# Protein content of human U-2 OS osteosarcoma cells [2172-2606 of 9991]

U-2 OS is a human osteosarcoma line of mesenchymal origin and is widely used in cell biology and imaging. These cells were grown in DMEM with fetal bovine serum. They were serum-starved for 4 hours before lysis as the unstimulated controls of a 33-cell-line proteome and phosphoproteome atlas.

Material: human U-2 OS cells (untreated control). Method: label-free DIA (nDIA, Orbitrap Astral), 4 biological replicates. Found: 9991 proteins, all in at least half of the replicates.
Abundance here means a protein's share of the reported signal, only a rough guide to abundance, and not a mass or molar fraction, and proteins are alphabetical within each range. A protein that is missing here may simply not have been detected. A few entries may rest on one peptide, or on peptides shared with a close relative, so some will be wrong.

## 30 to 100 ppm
- AACS [Q86V21]
- AASDHPPT [Q9NRN7]
- AATF [Q9NY61]
- ABCF3 [Q9NUQ8]
- ABI2 [Q9NYB9]
- ABLIM1 [O14639]
- ACBD3 [Q9H3P7]
- ACSL4 [O60488]
- ACTR1B [P42025]
- ACY1 [Q03154]
- ADISSP [Q9GZN8]
- AFDN [P55196]
- AGFG1 [P52594]
- AGL [P35573]
- AHCTF1 [Q8WYP5]
- ALAD [P13716]
- ALDH1A2 [O94788]
- ALDH4A1 [P30038]
- AMDHD2 [Q9Y303]
- AMPH [P49418]
- ANAPC7 [Q9UJX3]
- AP1S1 [P61966]
- ARFIP1 [P53367]
- ARHGEF2 [Q92974]
- ARHGEF40 [Q8TER5]
- ARL2 [P36404]
- ARMCX3 [Q9UH62]
- ASPSCR1 [Q9BZE9]
- ATAD1 [Q8NBU5]
- ATAD2 [Q6PL18]
- ATP6AP1 [Q15904]
- ATP6AP2 [O75787]
- ATP6V1F [Q16864]
- ATP6V1H [Q9UI12]
- BCAS2 [O75934]
- BCL2L13 [Q9BXK5]
- BID [P55957]
- BRI3BP [Q8WY22]
- C19orf53 [Q9UNZ5]
- C8orf33 [Q9H7E9]
- CASD1 [Q96PB1]
- CBS [P35520]
- CBX1 [P83916]
- CCDC134 [Q9H6E4]
- CCDC25 [Q86WR0]
- CCDC50 [Q8IVM0]
- CD109 [Q6YHK3]
- CDC27 [P30260]
- CDC73 [Q6P1J9]
- CDK11B [P21127]
- CDK6 [Q00534]
- CEP170 [Q5SW79]
- CFDP1 [Q9UEE9]
- CHMP1A [Q9HD42]
- CHMP3 [Q9Y3E7]
- CHMP4A [Q9BY43]
- CHMP7 [Q8WUX9]
- CHP1 [Q99653]
- CISD1 [Q9NZ45]
- CLPB [Q9H078]
- CLPP [Q16740]
- CLPTM1 [O96005]
- CLSTN2 [Q9H4D0]
- CMAS [Q8NFW8]
- CMBL [Q96DG6]
- CNOT10 [Q9H9A5]
- CNOT3 [O75175]
- COA3 [Q9Y2R0]
- COASY [Q13057]
- COIL [P38432]
- COMMD4 [Q9H0A8]
- COPS7B [Q9H9Q2]
- COX20 [Q5RI15]
- COX7A2L [O14548]
- CREB1 [P16220]
- CSNK1A1 [P48729]
- CTPS2 [Q9NRF8]
- CUL2 [Q13617]
- CXADR [P78310]
- CYP51A1 [Q16850]
- CYRIA [Q9H0Q0]
- DAZAP1 [Q96EP5]
- DCAF13 [Q9NV06]
- DCTD [P32321]
- DCTN3 [O75935]
- DCTPP1 [Q9H773]
- DDX10 [Q13206]
- DDX20 [Q9UHI6]
- DDX54 [Q8TDD1]
- DDX56 [Q9NY93]
- DERPC [P0CG12]
- DESI1 [Q6ICB0]
- DHCR7 [Q9UBM7]
- DHFR2 [Q86XF0]
- DHPS [P49366]
- DHX29 [Q7Z478]
- DHX36 [Q9H2U1]
- DHX57 [Q6P158]
- DNAJC2 [Q99543]
- DNPH1 [O43598]
- DOHH [Q9BU89]
- DPP9 [Q86TI2]
- DR1 [Q01658]
- DRG2 [P55039]
- ECI2 [O75521]
- ECPAS [Q5VYK3]
- EDC3 [Q96F86]
- EEA1 [Q15075]
- EED [O75530]
- EIF2B2 [P49770]
- EIF2B5 [Q13144]
- EIF4EBP1 [Q13541]
- ELP1 [O95163]
- EMC2 [Q15006]
- EMC7 [Q9NPA0]
- EML3 [Q32P44]
- EPS15 [P42566]
- ERBIN [Q96RT1]
- ERC1 [Q8IUD2]
- ERG28 [Q9UKR5]
- ERGIC3 [Q9Y282]
- ERLEC1 [Q96DZ1]
- ESYT2 [A0FGR8]
- EXOC3 [O60645]
- EXOC4 [Q96A65]
- EXOC6B [Q9Y2D4]
- EXOC7 [Q9UPT5]
- EXOC8 [Q8IYI6]
- FAM136A [Q96C01]
- FAM162A [Q96A26]
- FAR1 [Q8WVX9]
- FHOD1 [Q9Y613]
- FIP1L1 [Q6UN15]
- FLAD1 [Q8NFF5]
- GALE [Q14376]
- GATD3 [P0DPI2]
- GBA1 [P04062]
- GCDH [Q92947]
- GEMIN4 [P57678]
- GFPT2 [O94808]
- GHITM [Q9H3K2]
- GIGYF2 [Q6Y7W6]
- GINS4 [Q9BRT9]
- GLB1 [P16278]
- GMPPA [Q96IJ6]
- GMPR [P36959]
- GNA13 [Q14344]
- GOLGA2 [Q08379]
- GPC3 [P51654]
- GPX1 [P07203]
- GTF2B [Q00403]
- HBS1L [Q9Y450]
- HDHD5 [Q9BXW7]
- HEXB [P07686]
- HMOX2 [P30519]
- HNRNPH2 [P55795]
- HPCAL1 [P37235]
- HSD17B11 [Q8NBQ5]
- HSDL2 [Q6YN16]
- IFI16 [Q16666]
- ILVBL [A1L0T0]
- INTS11 [Q5TA45]
- ITGAV [P06756]
- KDM2A [Q9Y2K7]
- KIF4A [O95239]
- KIFBP [Q96EK5]
- KLHDC8A [Q8IYD2]
- KNTC1 [P50748]
- KPNA5 [O15131]
- KRT1 [P04264]
- L2HGDH [Q9H9P8]
- LAMTOR4 [Q0VGL1]
- LAS1L [Q9Y4W2]
- LEMD3 [Q9Y2U8]
- LIMS1 [P48059]
- LRP1 [Q07954]
- LRRFIP1 [Q32MZ4]
- LSM1 [O15116]
- LUZP1 [Q86V48]
- MACF1 [Q9UPN3]
- MAIP1 [Q8WWC4]
- MAN2C1 [Q9NTJ4]
- MANSC4 [A6NHS7]
- MAP3K20 [Q9NYL2]
- MAPK14 [Q16539]
- MCFD2 [Q8NI22]
- MCMBP [Q9BTE3]
- MDC1 [Q14676]
- MDN1 [Q9NU22]
- ME3 [Q16798]
- MED15 [Q96RN5]
- MED20 [Q9H944]
- METTL3 [Q86U44]
- MINPP1 [Q9UNW1]
- MISP [Q8IVT2]
- MIX23 [Q4VC31]
- MKKS [Q9HB66]
- MLH1 [P40692]
- MMP14 [P50281]
- MMS19 [Q96T76]
- MPG [P29372]
- MRPL15 [Q9P015]
- MRPL17 [Q9NRX2]
- MRPL18 [Q9H0U6]
- MRPL3 [P09001]
- MRPL4 [Q9BYD3]
- MRPL41 [Q8IXM3]
- MRPL43 [Q8N983]
- MRPL46 [Q9H2W6]
- MRPL9 [Q9BYD2]
- MRPS15 [P82914]
- MRPS17 [Q9Y2R5]
- MRPS31 [Q92665]
- MTA3 [Q9BTC8]
- MTOR [P42345]
- MYADM [Q96S97]
- NAA10 [P41227]
- NAA25 [Q14CX7]
- NAA40 [Q86UY6]
- NCBP2 [P52298]
- NCLN [Q969V3]
- NDC80 [O14777]
- NDRG2 [Q9UN36]
- NDUFA12 [Q9UI09]
- NDUFA6 [P56556]
- NDUFC2 [O95298]
- NDUFS7 [O75251]
- NDUFV1 [P49821]
- NEDD4L [Q96PU5]
- NEK9 [Q8TD19]
- NELFA [Q9H3P2]
- NFKB2 [Q00653]
- NFYB [P25208]
- NME7 [Q9Y5B8]
- NOB1 [Q9ULX3]
- NOC3L [Q8WTT2]
- NT5C [Q8TCD5]
- NT5C2 [P49902]
- NT5DC1 [Q5TFE4]
- NT5DC2 [Q9H857]
- NUCB2 [P80303]
- NUCKS1 [Q9H1E3]
- NUDT3 [O95989]
- NUP160 [Q12769]
- NUP35 [Q8NFH5]
- NUP43 [Q8NFH3]
- NUP54 [Q7Z3B4]
- NUP88 [Q99567]
- OSTC [Q9NRP0]
- OXCT1 [P55809]
- PAAF1 [Q9BRP4]
- PALM2AKAP2 [Q9Y2D5]
- PAPSS2 [O95340]
- PARP4 [Q9UKK3]
- PC [P11498]
- PDLIM2 [Q96JY6]
- PDS5B [Q9NTI5]
- PDXDC1 [Q6P996]
- PDZD11 [Q5EBL8]
- PEF1 [Q9UBV8]
- PHAX [Q9H814]
- PHPT1 [Q9NRX4]
- PIH1D1 [Q9NWS0]
- PIK3C2A [O00443]
- PITHD1 [Q9GZP4]
- PKP2 [Q99959]
- PLCB3 [Q01970]
- PNO1 [Q9NRX1]
- POLD2 [P49005]
- POLE3 [Q9NRF9]
- POLR2A [P24928]
- POLR2C [P19387]
- POLR2H [P52434]
- POLR2J2 [Q9GZM3]
- POLR2L [P62875]
- POP4 [O95707]
- POTEKP [Q9BYX7]
- PPA2 [Q9H2U2]
- PPIL4 [Q8WUA2]
- PPM1F [P49593]
- PPP1R10 [Q96QC0]
- PPP1R18 [Q6NYC8]
- PPP1R9B [Q96SB3]
- PPP2R1B [P30154]
- PPP4C [P60510]
- PPP4R3A [Q6IN85]
- PPP6C [O00743]
- PPP6R3 [Q5H9R7]
- PRKCB [P05771]
- PRKCI [P41743]
- PRKRA [O75569]
- PRPF38B [Q5VTL8]
- PRPS1 [P60891]
- PRPSAP2 [O60256]
- PSAP [P07602]
- PSMB8 [P28062]
- PSME4 [Q14997]
- PTCD3 [Q96EY7]
- PTDSS1 [P48651]
- PTPRF [P10586]
- PUM3 [Q15397]
- PURB [Q96QR8]
- PUS1 [Q9Y606]
- PYHIN1 [Q6K0P9]
- QTRT1 [Q9BXR0]
- RAB13 [P51153]
- RAB32 [Q13637]
- RAB3GAP2 [Q9H2M9]
- RAB6D [Q53S08]
- RAB8B [Q92930]
- RABGGTB [P53611]
- RAD21 [O60216]
- RAF1 [P04049]
- RAI14 [Q9P0K7]
- RALB [P11234]
- RAP2A [P10114]
- RAP2B [P61225]
- RAVER1 [Q8IY67]
- RBM15 [Q96T37]
- RBM27 [Q9P2N5]
- RBM28 [Q9NW13]
- RBM34 [P42696]
- RBM42 [Q9BTD8]
- RCL1 [Q9Y2P8]
- RDH14 [Q9HBH5]
- RGPD4 [Q7Z3J3]
- RMDN3 [Q96TC7]
- RMND1 [Q9NWS8]
- RNASEH2A [O75792]
- ROCK1 [Q13464]
- RPA2 [P15927]
- RPIA [P49247]
- RPS29 [P62273]
- SAAL1 [Q96ER3]
- SAP18 [O00422]
- SARS2 [Q9NP81]
- SART1 [O43290]
- SCCPDH [Q8NBX0]
- SDF2L1 [Q9HCN8]
- SEC16A [O15027]
- SEC23IP [Q9Y6Y8]
- SEC62 [Q99442]
- SEC63 [Q9UGP8]
- SEPTIN8 [Q92599]
- SERPINB1 [P30740]
- SERPINE1 [P05121]
- SH3GLB2 [Q9NR46]
- SH3PXD2B [A1X283]
- SHMT1 [P34896]
- SIGMAR1 [Q99720]
- SKIC8 [Q9GZS3]
- SLC25A22 [Q9H936]
- SLC29A1 [Q99808]
- SLC2A14 [Q8TDB8]
- SLFN11 [Q7Z7L1]
- SMAP [O00193]
- SMAP1 [Q8IYB5]
- SMARCA1 [P28370]
- SMARCC2 [Q8TAQ2]
- SMS [P52788]
- SNAP23 [O00161]
- SNF8 [Q96H20]
- SNRPC [P09234]
- SNTB2 [Q13425]
- SNX27 [Q96L92]
- SNX8 [Q9Y5X2]
- SOAT1 [P35610]
- SPATS2L [Q9NUQ6]
- SPIN1 [Q9Y657]
- SPTLC1 [O15269]
- SQSTM1 [Q13501]
- SRPK1 [Q96SB4]
- STAG2 [Q8N3U4]
- STEAP3 [Q658P3]
- STIM1 [Q13586]
- STRN3 [Q13033]
- STX12 [Q86Y82]
- STXBP3 [O00186]
- SUCLA2 [Q9P2R7]
- SUPT4H1 [P63272]
- SVIP [Q8NHG7]
- SWAP70 [Q9UH65]
- SYAP1 [Q96A49]
- SYNPO [Q8N3V7]
- TACO1 [Q9BSH4]
- TAPBP [O15533]
- TAX1BP3 [O14907]
- TBC1D1 [Q86TI0]
- TGOLN2 [O43493]
- THOC6 [Q86W42]
- THUMPD1 [Q9NXG2]
- TKFC [Q3LXA3]
- TMED5 [Q9Y3A6]
- TMEM167A [Q8TBQ9]
- TNPO3 [Q9Y5L0]
- TOMM7 [Q9P0U1]
- TPX2 [Q9ULW0]
- TRAM1 [Q15629]
- TRIP12 [Q14669]
- TRMT5 [Q32P41]
- TSC22D1 [Q15714]
- TSEN15 [Q8WW01]
- TSG101 [Q99816]
- TSPO [P30536]
- TTC4 [O95801]
- UBE2R2 [Q712K3]
- UBXN6 [Q9BZV1]
- UCK2 [Q9BZX2]
- USP11 [P51784]
- USP9X [Q93008]
- UTP3 [Q9NQZ2]
- UTP4 [Q969X6]
- UTRN [P46939]
- VAC14 [Q08AM6]
- VPS16 [Q9H269]
- VPS25 [Q9BRG1]
- VPS26B [Q4G0F5]
- VPS28 [Q9UK41]
- VPS4A [Q9UN37]
- WASH3P/WASH2P [C4AMC7]
- WBP2 [Q969T9]
- WDR11 [Q9BZH6]
- WDR3 [Q9UNX4]
- WDR33 [Q9C0J8]
- WDR36 [Q8NI36]
- YAP1 [P46937]
- YIF1A [O95070]
- YIPF4 [Q9BSR8]
- YLPM1 [P49750]
- YME1L1 [Q96TA2]
- YRDC [Q86U90]
- ZC3H14 [Q6PJT7]
- ZC3HAV1 [Q7Z2W4]
- ZFR [Q96KR1]
- ZMPSTE24 [O75844]